Drosophila melanogaster Dmel\CG3999, Glycine cleavage system P protein [Q9VH09]

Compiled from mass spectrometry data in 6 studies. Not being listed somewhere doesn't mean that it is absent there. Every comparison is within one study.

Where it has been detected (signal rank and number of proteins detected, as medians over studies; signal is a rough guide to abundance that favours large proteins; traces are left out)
- flight muscle	#390 of 2200 (1 study)
- prepupa	#760 of 6900 (1 study)
- larva	#690 of 5000 (1 study)
- whole body	#900 of 4300 (2 studies, 340 to 1500)
- head	#1400 of 5300 (3 studies, 1200 to 1600)

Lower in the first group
- germ-free vs conventionally reared [whole Drosophila melanogaster flies]: 1.8× (n=3)